5573478 (SD-repeat containing protein B domain-containing protein) in Aedes aegypti

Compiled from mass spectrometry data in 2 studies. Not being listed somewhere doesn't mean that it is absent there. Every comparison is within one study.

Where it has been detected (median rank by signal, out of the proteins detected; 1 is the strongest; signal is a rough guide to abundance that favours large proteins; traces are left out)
• testis (Aedes aegypti with Wolbachia pipientis): no. 960 of 2400 (1 study)
• embryo (Aedes aegypti with Wolbachia pipientis): no. 700 of 1000 (1 study)
• Aag-2 cells: no. 840 of 1400 (1 study)